Spleen metabolites in old versus young male C57BL/6J mice

Male C57BL/6J mice aged about 18 or 3 months were injected intraperitoneally with saline and killed three hours later. Their spleens were compared using a targeted negative-mode LC-MS/MS panel of polar metabolites.

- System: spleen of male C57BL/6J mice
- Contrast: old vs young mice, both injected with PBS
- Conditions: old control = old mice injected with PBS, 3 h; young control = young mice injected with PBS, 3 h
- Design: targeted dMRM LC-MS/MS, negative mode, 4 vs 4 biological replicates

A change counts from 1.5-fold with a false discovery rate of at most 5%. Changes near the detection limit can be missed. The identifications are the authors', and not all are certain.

Of 104 compounds tested, 3 were higher and 3 lower in “old control” than in “young control”.

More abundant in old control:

| molecule | factor |
| --- | --- |
| Pyruvic acid | 1.7-fold |
| N-Acetylglucosamine phosphate | 1.5-fold |
| Arabinose | 1.5-fold |

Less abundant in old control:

| metabolite | factor |
| --- | --- |
| IMP | 6.8-fold |
| Adenylosuccinic acid | 6-fold |
| dGMP | 2-fold |

The strongest drops in old spleen are IMP and adenylosuccinic acid, both on the route from IMP to AMP in purine nucleotide metabolism, which may reflect less lymphocyte proliferation with age. IMP also forms quickly from ATP breakdown after death, so differences in how fast tissue was frozen could add to the change. Pyruvic acid is modestly higher in old spleen.